Title: 30S ribosomal protein S13 (rpsM) in Rhizobium favelukesii

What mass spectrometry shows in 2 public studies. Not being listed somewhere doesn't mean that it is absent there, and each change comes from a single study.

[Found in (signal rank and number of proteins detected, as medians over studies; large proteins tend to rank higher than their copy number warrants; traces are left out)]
cultured cells; rank 120 of 3300 (1 study)

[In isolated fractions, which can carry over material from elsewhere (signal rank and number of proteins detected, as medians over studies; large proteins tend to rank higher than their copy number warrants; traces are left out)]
cultured cells, cytosol; rank 150 of 1800 (1 study)
cultured cells, membranes; rank 230 of 2800 (1 study)